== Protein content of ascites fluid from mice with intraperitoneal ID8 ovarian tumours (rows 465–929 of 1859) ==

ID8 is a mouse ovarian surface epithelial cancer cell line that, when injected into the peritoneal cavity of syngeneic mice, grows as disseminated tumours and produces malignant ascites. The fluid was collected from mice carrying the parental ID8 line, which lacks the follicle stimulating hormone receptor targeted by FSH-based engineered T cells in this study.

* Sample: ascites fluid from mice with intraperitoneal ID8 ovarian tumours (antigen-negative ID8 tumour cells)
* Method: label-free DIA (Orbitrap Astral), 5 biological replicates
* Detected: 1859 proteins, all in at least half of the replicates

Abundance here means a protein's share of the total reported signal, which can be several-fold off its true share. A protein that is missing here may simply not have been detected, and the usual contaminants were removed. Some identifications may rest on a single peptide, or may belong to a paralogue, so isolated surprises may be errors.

465. Lman2 Vesicular integral-membrane protein VIP36: 26 ppm
466. Dcn Decorin: 26 ppm
467. Gdi2 Rab GDP dissociation inhibitor beta: 26 ppm
468. Il1r2 Interleukin-1 receptor type 2: 26 ppm
469. Vwf von Willebrand factor: 26 ppm
470. Nptn Neuroplastin: 25 ppm
471. Iqgap1 Ras GTPase-activating-like protein IQGAP1: 25 ppm
472. Nucb2 Nucleobindin-2: 25 ppm
473. Spink1 Serine protease inhibitor Kazal-type 1: 25 ppm
474. Dcdc2 Doublecortin domain-containing protein 2: 25 ppm, found in 3 of 5
475. Lgmn Legumain: 25 ppm
476. Sfn 14-3-3 protein sigma: 25 ppm, found in 4 of 5
477. Tnfrsf21 Tumor necrosis factor receptor superfamily member 21: 25 ppm
478. Isyna1 Inositol-3-phosphate synthase 1: 25 ppm
479. Psma5 Proteasome subunit alpha type-5: 24 ppm
480. Mfap4 Microfibril-associated glycoprotein 4: 24 ppm
481. Ywhae 14-3-3 protein epsilon: 24 ppm
482. Atp6ap1 V-type proton ATPase subunit S1: 24 ppm
483. Ca3 Carbonic anhydrase 3: 24 ppm
484. Col18a1 Collagen alpha-1(XVIII) chain: 24 ppm
485. Ahcy Adenosylhomocysteinase: 24 ppm
486. Arpc1b Actin-related protein 2/3 complex subunit 1B: 24 ppm
487. Clic1 Chloride intracellular channel protein 1: 24 ppm
488. Itgb2 Integrin beta-2: 24 ppm
489. Ogn Mimecan: 24 ppm
490. Cpox Oxygen-dependent coproporphyrinogen-III oxidase, mitochondrial: 24 ppm
491. Dmkn Dermokine: 24 ppm
492. Myrf Myelin regulatory factor: 24 ppm
493. Vcp Transitional endoplasmic reticulum ATPase: 23 ppm
494. Anpep Aminopeptidase N: 23 ppm
495. Arpc3 Actin-related protein 2/3 complex subunit 3: 23 ppm
496. H2-Q8 H-2 class I histocompatibility antigen, Q8 alpha chain: 23 ppm
497. Cd248 Endosialin: 23 ppm
498. Psmb3 Proteasome subunit beta type-3: 23 ppm
499. Ren1 Renin-1: 23 ppm
500. A2m Alpha-2-macroglobulin-P: 23 ppm
501. Chga Chromogranin-A: 23 ppm
502. Actr3 Actin-related protein 3: 23 ppm
503. Pcsk9 Proprotein convertase subtilisin/kexin type 9: 23 ppm
504. Nid2 Nidogen-2: 23 ppm
505. Got1 Aspartate aminotransferase, cytoplasmic: 23 ppm
506. Fap Prolyl endopeptidase FAP: 23 ppm
507. Coro1a Coronin-1A: 23 ppm
508. Lgals3bp Galectin-3-binding protein: 23 ppm
509. Dpep2 Dipeptidase 2: 23 ppm
510. Sord Sorbitol dehydrogenase: 23 ppm
511. Icam2 Intercellular adhesion molecule 2: 22 ppm
512. Axl Tyrosine-protein kinase receptor UFO: 22 ppm
513. Park7 Parkinson disease protein 7 homolog: 22 ppm
514. Cuta Protein CutA: 22 ppm
515. Colec10 Collectin-10: 22 ppm
516. Serpina3g Serine protease inhibitor A3G: 22 ppm
517. Mup18/Mup17/Mup6/… Major urinary protein 18: 22 ppm
518. Colec11 Collectin-11: 22 ppm
519. Igfbp7 Insulin-like growth factor-binding protein 7: 22 ppm
520. Lrp1 Prolow-density lipoprotein receptor-related protein 1: 22 ppm
521. Erap1 Endoplasmic reticulum aminopeptidase 1: 22 ppm
522. Dnpep Aspartyl aminopeptidase: 22 ppm
523. Serpine1 Plasminogen activator inhibitor 1: 22 ppm
524. Tnc Tenascin: 21 ppm
525. Igf1 Insulin-like growth factor 1: 21 ppm
526. Hint1 Adenosine 5'-monophosphoramidase HINT1: 21 ppm
527. Slc17a9 Voltage-gated purine nucleotide uniporter SLC17A9: 21 ppm
528. Igfbp5 Insulin-like growth factor-binding protein 5: 21 ppm
529. Tpm3 Tropomyosin alpha-3 chain: 21 ppm
530. Ncl Nucleolin: 21 ppm
531. Idh1 Isocitrate dehydrogenase [NADP] cytoplasmic: 21 ppm
532. P01629 Ig kappa chain V-II region 2S1.3: 21 ppm
533. Gulo L-gulonolactone oxidase: 21 ppm
534. Cacna1a/Cacna1e Voltage-dependent P/Q-type calcium channel subunit alpha-1A: 21 ppm
535. Chit1 Chitotriosidase-1: 20 ppm
536. Bpifa2 BPI fold-containing family A member 2: 20 ppm
537. Nme1 Nucleoside diphosphate kinase A: 20 ppm
538. Ckm Creatine kinase M-type: 20 ppm
539. Aldh1a1 Aldehyde dehydrogenase 1A1: 20 ppm
540. Eef1g Elongation factor 1-gamma: 20 ppm
541. Pnliprp1 Inactive pancreatic lipase-related protein 1: 20 ppm
542. Ache Acetylcholinesterase: 20 ppm
543. Pam Peptidyl-glycine alpha-amidating monooxygenase: 20 ppm
544. Fhod3 FH1/FH2 domain-containing protein 3: 20 ppm, found in 4 of 5
545. Plod1 Procollagen-lysine,2-oxoglutarate 5-dioxygenase 1: 20 ppm
546. Txn Thioredoxin: 20 ppm
547. Retnlg Resistin-like gamma: 20 ppm
548. Ptk7 Inactive tyrosine-protein kinase 7: 20 ppm
549. Pcdh12 Protocadherin-12: 20 ppm
550. Gp5 Platelet glycoprotein V: 20 ppm
551. Neo1 Neogenin: 20 ppm
552. Vat1 Synaptic vesicle membrane protein VAT-1 homolog: 20 ppm
553. Cotl1 Coactosin-like protein: 19 ppm
554. Rhoa Transforming protein RhoA: 19 ppm
555. Krt19 Keratin, type I cytoskeletal 19: 19 ppm
556. Psme1 Proteasome activator complex subunit 1: 19 ppm
557. Phgdh D-3-phosphoglycerate dehydrogenase: 19 ppm
558. Igfbp2 Insulin-like growth factor-binding protein 2: 19 ppm
559. F7 Coagulation factor VII: 19 ppm
560. Lpl Lipoprotein lipase: 19 ppm
561. Dbi Acyl-CoA-binding protein: 19 ppm
562. Adamts13 A disintegrin and metalloproteinase with thrombospondin motifs 13: 19 ppm
563. Eln Elastin: 19 ppm
564. Fermt3 Fermitin family homolog 3: 19 ppm
565. A1bg Alpha-1B-glycoprotein: 19 ppm
566. Olfml3 Olfactomedin-like protein 3: 19 ppm
567. Uchl1 Ubiquitin carboxyl-terminal hydrolase isozyme L1: 19 ppm
568. Il2rg Cytokine receptor common subunit gamma: 19 ppm
569. Lgals7 Galectin-7: 19 ppm
570. Heg1 Protein HEG homolog 1: 19 ppm
571. Rab11b Ras-related protein Rab-11B: 19 ppm
572. Hprt1 Hypoxanthine-guanine phosphoribosyltransferase: 19 ppm
573. Lfng Beta-1,3-N-acetylglucosaminyltransferase lunatic fringe: 18 ppm
574. Eif5a Eukaryotic translation initiation factor 5A-1: 18 ppm
575. Col6a2 Collagen alpha-2(VI) chain: 18 ppm
576. Klk1 Kallikrein-1: 18 ppm
577. Aebp1 Adipocyte enhancer-binding protein 1: 18 ppm
578. Cltc Clathrin heavy chain 1: 18 ppm
579. Pla1a Phospholipase A1 member A: 18 ppm
580. Tie1 Tyrosine-protein kinase receptor Tie-1: 18 ppm
581. Creg1 Protein CREG1: 18 ppm
582. Pdgfra Platelet-derived growth factor receptor alpha: 18 ppm
583. G6pdx Glucose-6-phosphate 1-dehydrogenase X: 18 ppm
584. Mertk Tyrosine-protein kinase Mer: 18 ppm
585. Wdr1 WD repeat-containing protein 1: 18 ppm
586. Hexb Beta-hexosaminidase subunit beta: 18 ppm
587. Mstn Growth/differentiation factor 8: 18 ppm
588. Cyrib CYFIP-related Rac1 interactor B: 17 ppm
589. Sema4b Semaphorin-4B: 17 ppm
590. Ghr Growth hormone receptor: 17 ppm
591. Gsto1 Glutathione S-transferase omega-1: 17 ppm
592. Rplp2 Large ribosomal subunit protein P2: 17 ppm
593. Mogs Mannosyl-oligosaccharide glucosidase: 17 ppm
594. Glo1 Lactoylglutathione lyase: 17 ppm
595. Ctsc Dipeptidyl peptidase 1: 17 ppm
596. Arpc5 Actin-related protein 2/3 complex subunit 5: 17 ppm
597. Pgp Glycerol-3-phosphate phosphatase: 17 ppm
598. Myl12b Myosin regulatory light chain 12B: 17 ppm
599. Rplp0 Large ribosomal subunit protein uL10: 17 ppm
600. Rplp1 Large ribosomal subunit protein P1: 17 ppm
601. Extl2 Exostosin-like 2: 17 ppm
602. Itm2b Integral membrane protein 2B: 17 ppm
603. Ces1e Carboxylesterase 1E: 17 ppm
604. Eif4a1 Eukaryotic initiation factor 4A-I: 17 ppm
605. St13 Hsc70-interacting protein: 17 ppm
606. Igkv7-33 Ig kappa chain V-I region S107A: 17 ppm
607. Pf4 Platelet factor 4: 17 ppm
608. Pigr Polymeric immunoglobulin receptor: 17 ppm
609. Prdx6 Peroxiredoxin-6: 17 ppm
610. Marcks Myristoylated alanine-rich C-kinase substrate: 17 ppm
611. Cat Catalase: 17 ppm
612. Rbm10 RNA-binding protein 10: 16 ppm
613. Bpgm Bisphosphoglycerate mutase: 16 ppm
614. Igf2r Cation-independent mannose-6-phosphate receptor: 16 ppm
615. Rab5c Ras-related protein Rab-5C: 16 ppm
616. Chia Acidic mammalian chitinase: 16 ppm
617. Aprt Adenine phosphoribosyltransferase: 16 ppm
618. Ceacam1 Cell adhesion molecule CEACAM1: 16 ppm
619. Akr1b1 Aldo-keto reductase family 1 member B1: 16 ppm
620. Tfpi Tissue factor pathway inhibitor: 16 ppm
621. Clca3a1 Calcium-activated chloride channel regulator 3A-1: 16 ppm
622. Esd S-formylglutathione hydrolase: 16 ppm
623. Hnrnpa1 Heterogeneous nuclear ribonucleoprotein A1: 16 ppm
624. Hnrnpk Heterogeneous nuclear ribonucleoprotein K: 16 ppm
625. Prdx5 Peroxiredoxin-5, mitochondrial: 16 ppm
626. Fah Fumarylacetoacetase: 16 ppm
627. Col12a1 Collagen alpha-1(XII) chain: 16 ppm
628. Olfm1 Noelin: 16 ppm
629. Col5a1 Collagen alpha-1(V) chain: 15 ppm
630. Gstp1 Glutathione S-transferase P 1: 15 ppm
631. Cdh2 Cadherin-2: 15 ppm
632. Isg15 Ubiquitin-like protein ISG15: 15 ppm
633. Pecam1 Platelet endothelial cell adhesion molecule: 15 ppm
634. Hspa4 Heat shock 70 kDa protein 4: 15 ppm
635. Dpp4 Dipeptidyl peptidase 4: 15 ppm
636. Ptprf Receptor-type tyrosine-protein phosphatase F: 15 ppm
637. Lmna Prelamin-A/C: 15 ppm
638. Cdh1 Cadherin-1: 15 ppm
639. Pygb Glycogen phosphorylase, brain form: 15 ppm
640. Psmb8 Proteasome subunit beta type-8: 15 ppm
641. Nid1 Nidogen-1: 15 ppm
642. Rab10 Ras-related protein Rab-10: 15 ppm
643. Serpina3f Serine protease inhibitor A3F: 15 ppm
644. Gm94 Uncharacterized protein C5orf46 homolog: 15 ppm
645. Ctla2a Protein CTLA-2-alpha: 15 ppm
646. Tagln2 Transgelin-2: 15 ppm
647. Eef1b Elongation factor 1-beta: 15 ppm
648. Psme2 Proteasome activator complex subunit 2: 15 ppm
649. Sirpa Tyrosine-protein phosphatase non-receptor type substrate 1: 15 ppm
650. Gdi1 Rab GDP dissociation inhibitor alpha: 15 ppm
651. Col15a1 Collagen alpha-1(XV) chain: 15 ppm
652. App Amyloid-beta precursor protein: 15 ppm
653. Arpc2 Actin-related protein 2/3 complex subunit 2: 15 ppm
654. Dars1 Aspartate--tRNA ligase, cytoplasmic: 15 ppm
655. Pdgfc Platelet-derived growth factor C: 14 ppm
656. Tpt1 Translationally-controlled tumor protein: 14 ppm
657. Tmem201 Transmembrane protein 201: 14 ppm
658. Man2b2 Epididymis-specific alpha-mannosidase: 14 ppm
659. Ywhaq 14-3-3 protein theta: 14 ppm
660. Uba1 Ubiquitin-like modifier-activating enzyme 1: 14 ppm
661. Csf1 Macrophage colony-stimulating factor 1: 14 ppm
662. Nrp1 Neuropilin-1: 14 ppm
663. Bcam Basal cell adhesion molecule: 14 ppm
664. Tubb2a Tubulin beta-2A chain: 14 ppm
665. Kctd12 BTB/POZ domain-containing protein KCTD12: 14 ppm
666. Cse1l Exportin-2: 14 ppm
667. Vnn1 Pantetheinase: 14 ppm
668. Pon3 Serum paraoxonase/lactonase 3: 14 ppm
669. S100a11 Protein S100-A11: 14 ppm
670. Ddr1 Epithelial discoidin domain-containing receptor 1: 14 ppm
671. Ighg/Ighg2a Ig gamma-2A chain C region, A allele: 14 ppm
672. Rnpep Aminopeptidase B: 14 ppm
673. Serpinb6 Serpin B6: 14 ppm
674. Qsox2 Sulfhydryl oxidase 2: 14 ppm
675. Prss35 Inactive serine protease 35: 14 ppm
676. Map3k10 Mitogen-activated protein kinase kinase kinase 10: 14 ppm
677. Mmrn1 Multimerin-1: 14 ppm
678. Yipf3 Protein YIPF3: 14 ppm
679. Sptan1 Spectrin alpha chain, non-erythrocytic 1: 14 ppm
680. Tkfc Triokinase/FMN cyclase: 13 ppm
681. Cdh13 Cadherin-13: 13 ppm
682. Tubb1 Tubulin beta-1 chain: 13 ppm
683. Papln Papilin: 13 ppm
684. Plcl2 Inactive phospholipase C-like protein 2: 13 ppm
685. Psmd7 26S proteasome non-ATPase regulatory subunit 7: 13 ppm
686. Rps18 Small ribosomal subunit protein uS13: 13 ppm
687. Cstb Cystatin-B: 13 ppm
688. Ugp2 UTP--glucose-1-phosphate uridylyltransferase: 13 ppm
689. Fgl2 Fibroleukin: 13 ppm
690. Gstm3 Glutathione S-transferase Mu 3: 13 ppm
691. Ldlr Low-density lipoprotein receptor: 13 ppm
692. Capza1 F-actin-capping protein subunit alpha-1: 13 ppm
693. Gas6 Growth arrest-specific protein 6: 13 ppm
694. Adgrg1 Adhesion G-protein coupled receptor G1: 13 ppm
695. Ctso Cathepsin O: 13 ppm
696. Atic Bifunctional purine biosynthesis protein ATIC: 13 ppm
697. Rad23b UV excision repair protein RAD23 homolog B: 13 ppm
698. Fam20c Extracellular serine/threonine protein kinase FAM20C: 13 ppm
699. Pdia3 Protein disulfide-isomerase A3: 13 ppm
700. Lamc1 Laminin subunit gamma-1: 12 ppm
701. Inha Inhibin alpha chain: 12 ppm
702. Pfkl ATP-dependent 6-phosphofructokinase, liver type: 12 ppm
703. Serpinb1a Leukocyte elastase inhibitor A: 12 ppm
704. Asah2 Neutral ceramidase: 12 ppm
705. Ppib Peptidyl-prolyl cis-trans isomerase B: 12 ppm
706. Aldob Fructose-bisphosphate aldolase B: 12 ppm
707. B4gat1 Beta-1,4-glucuronyltransferase 1: 12 ppm
708. Flnc Filamin-C: 12 ppm
709. Nectin1 Nectin-1: 12 ppm
710. B4galnt1 Beta-1,4 N-acetylgalactosaminyltransferase 1: 12 ppm
711. Robo4 Roundabout homolog 4: 12 ppm
712. Sri Sorcin: 12 ppm
713. Fam3c Protein FAM3C: 12 ppm
714. Psmb7 Proteasome subunit beta type-7: 12 ppm
715. Bmp1 Bone morphogenetic protein 1: 12 ppm
716. P10404 MLV-related proviral Env polyprotein: 12 ppm
717. Cspg4 Chondroitin sulfate proteoglycan 4: 12 ppm
718. Rps4x Small ribosomal subunit protein eS4: 12 ppm
719. Reg3g Regenerating islet-derived protein 3-gamma: 12 ppm
720. Pgm1 Phosphoglucomutase-1: 12 ppm
721. Obp1b Odorant-binding protein 1b: 12 ppm
722. Dld Dihydrolipoyl dehydrogenase, mitochondrial: 12 ppm
723. Plxnb2 Plexin-B2: 12 ppm
724. Slc39a10 Zinc transporter ZIP10: 12 ppm
725. Cd47 Leukocyte surface antigen CD47: 12 ppm
726. Ces2a Pyrethroid hydrolase Ces2a: 12 ppm
727. Golm1 Golgi membrane protein 1: 12 ppm
728. Gal3st2 Galactose-3-O-sulfotransferase 2: 12 ppm
729. Tpm4 Tropomyosin alpha-4 chain: 12 ppm
730. Pafah1b2 Platelet-activating factor acetylhydrolase IB subunit alpha2: 12 ppm
731. Cap1 Adenylyl cyclase-associated protein 1: 11 ppm
732. Gnb2 Guanine nucleotide-binding protein G(I)/G(S)/G(T) subunit beta-2: 11 ppm
733. Rps3 Small ribosomal subunit protein uS3: 11 ppm
734. Ranbp2 E3 SUMO-protein ligase RanBP2: 11 ppm, found in 4 of 5
735. Adgrf5 Adhesion G protein-coupled receptor F5: 11 ppm
736. Rps13 Small ribosomal subunit protein uS15: 11 ppm
737. Capns1 Calpain small subunit 1: 11 ppm
738. Pde1a Dual specificity calcium/calmodulin-dependent 3',5'-cyclic nucleotide phosphodiesterase 1A: 11 ppm
739. Cdc42 Cell division control protein 42 homolog: 11 ppm
740. Lipc Hepatic triacylglycerol lipase: 11 ppm
741. Ihh Indian hedgehog protein: 11 ppm
742. Alox12 Polyunsaturated fatty acid lipoxygenase ALOX12: 11 ppm
743. Ovgp1 Oviduct-specific glycoprotein: 11 ppm
744. Marco Macrophage receptor MARCO: 11 ppm
745. Gnptg N-acetylglucosamine-1-phosphotransferase subunit gamma: 11 ppm
746. Gsta4 Glutathione S-transferase A4: 11 ppm
747. C1qtnf1 Complement C1q tumor necrosis factor-related protein 1: 11 ppm
748. Psat1 Phosphoserine aminotransferase: 11 ppm
749. Gss Glutathione synthetase: 11 ppm
750. Dpysl2 Dihydropyrimidinase-related protein 2: 11 ppm
751. Mmp19 Matrix metalloproteinase-19: 11 ppm
752. Aldh9a1 4-trimethylaminobutyraldehyde dehydrogenase: 11 ppm
753. Tgfbr3 Transforming growth factor beta receptor type 3: 11 ppm
754. Gclm Glutamate--cysteine ligase regulatory subunit: 11 ppm
755. Spint1 Kunitz-type protease inhibitor 1: 11 ppm
756. Ces3a Carboxylesterase 3A: 11 ppm
757. Dspp Dentin sialophosphoprotein: 11 ppm
758. Dstn Destrin: 11 ppm
759. Ankk1 Ankyrin repeat and protein kinase domain-containing protein 1: 11 ppm
760. Manba Beta-mannosidase: 11 ppm
761. Tpp1 Tripeptidyl-peptidase 1: 11 ppm
762. Angptl7 Angiopoietin-related protein 7: 11 ppm
763. Pik3ip1 Phosphoinositide-3-kinase-interacting protein 1: 11 ppm
764. Paics Bifunctional phosphoribosylaminoimidazole carboxylase/phosphoribosylaminoimidazole succinocarboxamide synthetase: 11 ppm
765. Man2a2 Alpha-mannosidase 2x: 11 ppm
766. Stab1 Stabilin-1: 10 ppm
767. Prcp Lysosomal Pro-X carboxypeptidase: 10 ppm
768. Lect2 Leukocyte cell-derived chemotaxin-2: 10 ppm
769. Clec4f C-type lectin domain family 4 member F: 10 ppm
770. Mgat5 Alpha-1,6-mannosylglycoprotein 6-beta-N-acetylglucosaminyltransferase A: 10 ppm
771. Tmsb4x Thymosin beta-4: 10 ppm
772. Ube2v1 Ubiquitin-conjugating enzyme E2 variant 1: 10 ppm
773. St6galnac1 Alpha-N-acetylgalactosaminide alpha-2,6-sialyltransferase 1: 10 ppm
774. P01667 Ig kappa chain V-III region PC 6308: 10 ppm, found in 4 of 5
775. Alms1 Centrosome-associated protein ALMS1: 10 ppm
776. Mapt Microtubule-associated protein tau: 10 ppm, found in 4 of 5
777. C1rl Complement C1r subcomponent-like protein: 10 ppm
778. Treml1 Trem-like transcript 1 protein: 10 ppm
779. Enpp5 Ectonucleotide pyrophosphatase/phosphodiesterase family member 5: 10 ppm
780. Hexa Beta-hexosaminidase subunit alpha: 10 ppm
781. Clstn1 Calsyntenin-1: 10 ppm
782. Grhpr Glyoxylate reductase/hydroxypyruvate reductase: 10 ppm
783. Heph Hephaestin: 10 ppm
784. B3GNT2 N-acetyllactosaminide beta-1,3-N-acetylglucosaminyltransferase 2: 10 ppm
785. Sarm1 NAD(+) hydrolase SARM1: 10 ppm
786. Cct7 T-complex protein 1 subunit eta: 9.9 ppm
787. Lamb1 Laminin subunit beta-1: 9.9 ppm
788. Camp Cathelicidin antimicrobial peptide: 9.8 ppm
789. Erp44 Endoplasmic reticulum resident protein 44: 9.8 ppm
790. Tgfb2 Transforming growth factor beta-2 proprotein: 9.8 ppm
791. Rnh1 Ribonuclease inhibitor: 9.7 ppm
792. Nap1l1 Nucleosome assembly protein 1-like 1: 9.7 ppm
793. Plod2 Procollagen-lysine,2-oxoglutarate 5-dioxygenase 2: 9.7 ppm
794. Cdh3 Cadherin-3: 9.6 ppm
795. Cryl1 Lambda-crystallin homolog: 9.6 ppm
796. Gltpd2 Glycolipid transfer protein domain-containing protein 2: 9.5 ppm
797. Cdh11 Cadherin-11: 9.5 ppm
798. Lta4h Leukotriene A-4 hydrolase: 9.5 ppm
799. Sumo2 Small ubiquitin-related modifier 2: 9.5 ppm
800. Speg Striated muscle-specific serine/threonine-protein kinase: 9.4 ppm
801. Mug2 Murinoglobulin-2: 9.4 ppm
802. Psmb10 Proteasome subunit beta type-10: 9.4 ppm
803. Pxdn Peroxidasin homolog: 9.4 ppm
804. Tgm2 Protein-glutamine gamma-glutamyltransferase 2: 9.4 ppm
805. Ptgr1 Prostaglandin reductase 1: 9.4 ppm
806. C1qtnf5 Complement C1q tumor necrosis factor-related protein 5: 9.4 ppm
807. Lyz1 Lysozyme C-1: 9.4 ppm, found in 4 of 5
808. Sort1 Sortilin: 9.3 ppm
809. Actn1 Alpha-actinin-1: 9.3 ppm
810. Tubb4b Tubulin beta-4B chain: 9.3 ppm
811. Rab7a Ras-related protein Rab-7a: 9.3 ppm
812. Saa3 Serum amyloid A-3 protein: 9.3 ppm
813. Hnrnpu Heterogeneous nuclear ribonucleoprotein U: 9.3 ppm
814. Psmc2 26S proteasome regulatory subunit 7: 9.2 ppm
815. Akr1b8 Aldose reductase-related protein 2: 9.2 ppm
816. Crb2 Protein crumbs homolog 2: 9.2 ppm
817. Txnrd1 Thioredoxin reductase 1, cytoplasmic: 9.2 ppm
818. Mthfd1 C-1-tetrahydrofolate synthase, cytoplasmic: 9.1 ppm
819. Aplp2 Amyloid beta precursor like protein 2: 9.1 ppm
820. Mmp3 Stromelysin-1: 9.1 ppm
821. Inhbb Inhibin beta B chain: 9.1 ppm
822. Myl1 Myosin light chain 1/3, skeletal muscle isoform: 9.1 ppm
823. Sema6d Semaphorin-6D: 9 ppm
824. Enpep Glutamyl aminopeptidase: 9 ppm
825. Rpl12 Large ribosomal subunit protein uL11: 9 ppm
826. Ptprk Receptor-type tyrosine-protein phosphatase kappa: 8.9 ppm
827. Zg16 Zymogen granule membrane protein 16: 8.9 ppm
828. Aqp1 Aquaporin-1: 8.9 ppm, found in 4 of 5
829. Angpt2 Angiopoietin-2: 8.9 ppm
830. Plac9 Placenta-specific protein 9: 8.9 ppm
831. C1qtnf12 Adipolin: 8.8 ppm
832. Ube2n Ubiquitin-conjugating enzyme E2 N: 8.8 ppm
833. Cd300lg CMRF35-like molecule 9: 8.8 ppm
834. Otub1 Ubiquitin thioesterase OTUB1: 8.8 ppm
835. Adamts2 A disintegrin and metalloproteinase with thrombospondin motifs 2: 8.8 ppm
836. Fgfr1 Fibroblast growth factor receptor 1: 8.8 ppm
837. Hyal1 Hyaluronidase-1: 8.7 ppm
838. Pgam2 Phosphoglycerate mutase 2: 8.7 ppm
839. Hspa13 Heat shock 70 kDa protein 13: 8.7 ppm
840. Ywhah 14-3-3 protein eta: 8.7 ppm
841. Txnl1 Thioredoxin-like protein 1: 8.6 ppm
842. Adamts1 A disintegrin and metalloproteinase with thrombospondin motifs 1: 8.6 ppm
843. Capn1 Calpain-1 catalytic subunit: 8.5 ppm
844. Acy1 Aminoacylase-1: 8.5 ppm
845. Sh3bgrl Adapter Sh3bgrl: 8.5 ppm
846. Fh Fumarate hydratase, mitochondrial: 8.5 ppm
847. Txndc17 Thioredoxin domain-containing protein 17: 8.5 ppm
848. Ccn2 CCN family member 2: 8.5 ppm
849. Acp1 Low molecular weight phosphotyrosine protein phosphatase: 8.4 ppm
850. Mgat2 Alpha-1,6-mannosyl-glycoprotein 2-beta-N-acetylglucosaminyltransferase: 8.4 ppm
851. Agrn Agrin: 8.4 ppm
852. Sar1a Small COPII coat GTPase SAR1A: 8.4 ppm
853. Pm20d1 N-fatty-acyl-amino acid synthase/hydrolase PM20D1: 8.4 ppm
854. Antxr1 Anthrax toxin receptor 1: 8.4 ppm
855. Sh3bgrl3 SH3 domain-binding glutamic acid-rich-like protein 3: 8.3 ppm
856. Dsc2 Desmocollin-2: 8.3 ppm
857. Asl Argininosuccinate lyase: 8.2 ppm
858. Pabpc1 Polyadenylate-binding protein 1: 8.2 ppm
859. Sema5a Semaphorin-5A: 8.1 ppm
860. Spon1 Spondin-1: 8.1 ppm
861. Itgb1 Integrin beta-1: 8.1 ppm
862. Dpp3 Dipeptidyl peptidase 3: 8.1 ppm
863. Pygl Glycogen phosphorylase, liver form: 8.1 ppm
864. Glod4 Glyoxalase domain-containing protein 4: 8 ppm
865. Ifi30 Gamma-interferon-inducible lysosomal thiol reductase: 8 ppm
866. Slc4a1 Band 3 anion transport protein: 7.9 ppm
867. Ube2i SUMO-conjugating enzyme UBC9: 7.9 ppm
868. Npc2 NPC intracellular cholesterol transporter 2: 7.9 ppm
869. P01748 Ig heavy chain V region 23: 7.8 ppm
870. Ilk Scaffold protein ILK: 7.7 ppm
871. Antxr2 Anthrax toxin receptor 2: 7.7 ppm
872. Crip1 Cysteine-rich protein 1: 7.7 ppm
873. Ppp2cb/Ppp2ca Serine/threonine-protein phosphatase 2A catalytic subunit beta isoform: 7.7 ppm
874. Gps1 COP9 signalosome complex subunit 1: 7.7 ppm
875. Ptx3 Pentraxin-related protein PTX3: 7.6 ppm
876. Psmb9 Proteasome subunit beta type-9: 7.6 ppm
877. Col4a1 Collagen alpha-1(IV) chain: 7.6 ppm
878. Atox1 Copper transport protein ATOX1: 7.6 ppm, found in 4 of 5
879. Hmox1 Heme oxygenase 1: 7.6 ppm
880. Flnb Filamin-B: 7.6 ppm
881. Met Hepatocyte growth factor receptor: 7.5 ppm
882. Rab14 Ras-related protein Rab-14: 7.5 ppm
883. Col5a2 Collagen alpha-2(V) chain: 7.5 ppm
884. Prep Prolyl endopeptidase: 7.4 ppm
885. Mrc2 C-type mannose receptor 2: 7.4 ppm
886. Sema7a Semaphorin-7A: 7.4 ppm
887. Cndp2 Cytosolic non-specific dipeptidase: 7.4 ppm
888. Il6st Interleukin-6 receptor subunit beta: 7.4 ppm
889. Kazald1 Kazal-type serine protease inhibitor domain-containing protein 1: 7.3 ppm
890. Gnpda1 Glucosamine-6-phosphate deaminase 1: 7.3 ppm
891. Tubb4a Tubulin beta-4A chain: 7.3 ppm, found in 4 of 5
892. Reg1 Lithostathine-1: 7.3 ppm
893. Prmt1 Protein arginine N-methyltransferase 1: 7.3 ppm
894. Lgals3 Galectin-3: 7.3 ppm
895. Eif3c Eukaryotic translation initiation factor 3 subunit C: 7.3 ppm
896. Ptprd Receptor-type tyrosine-protein phosphatase delta: 7.2 ppm
897. Vps35 Vacuolar protein sorting-associated protein 35: 7.2 ppm
898. Capzb F-actin-capping protein subunit beta: 7.2 ppm
899. Nrp2 Neuropilin-2: 7.2 ppm
900. Fscn1 Fascin: 7.1 ppm
901. Hmgb1 High mobility group protein B1: 7.1 ppm
902. Gpt Alanine aminotransferase 1: 7.1 ppm
903. Mmrn2 Multimerin-2: 7.1 ppm
904. Enpp1 Ectonucleotide pyrophosphatase/phosphodiesterase family member 1: 7.1 ppm
905. Ppp2r1a Serine/threonine-protein phosphatase 2A 65 kDa regulatory subunit A alpha isoform: 7.1 ppm
906. Calu Calumenin: 7 ppm
907. Tefm Transcription elongation factor, mitochondrial: 7 ppm, found in 4 of 5
908. Coro1b Coronin-1B: 7 ppm
909. Lsr Lipolysis-stimulated lipoprotein receptor: 7 ppm
910. Cyb5a Cytochrome b5: 7 ppm
911. Pdia6 Protein disulfide-isomerase A6: 6.9 ppm
912. Ccdc126 Coiled-coil domain-containing protein 126: 6.9 ppm
913. Tgfb1 Transforming growth factor beta-1 proprotein: 6.9 ppm
914. Adsl Adenylosuccinate lyase: 6.9 ppm
915. Hyou1 Hypoxia up-regulated protein 1: 6.9 ppm
916. Npm1 Nucleophosmin: 6.8 ppm
917. Lman1 Protein ERGIC-53: 6.8 ppm
918. Galc Galactocerebrosidase: 6.8 ppm
919. Mfge8 Lactadherin: 6.8 ppm
920. Ces2c Acylcarnitine hydrolase: 6.8 ppm
921. Inhbc Inhibin beta C chain: 6.8 ppm
922. Rack1 Small ribosomal subunit protein RACK1: 6.8 ppm
923. Ddx39b Spliceosome RNA helicase Ddx39b: 6.8 ppm
924. Unc79 Protein unc-79 homolog: 6.8 ppm
925. Nqo2 Ribosyldihydronicotinamide dehydrogenase [quinone]: 6.8 ppm
926. Enpp4 Bis(5'-adenosyl)-triphosphatase enpp4: 6.7 ppm
927. Chi3l1 Chitinase-3-like protein 1: 6.7 ppm
928. Prap1 Proline-rich acidic protein 1: 6.7 ppm
929. Eef1d Elongation factor 1-delta: 6.7 ppm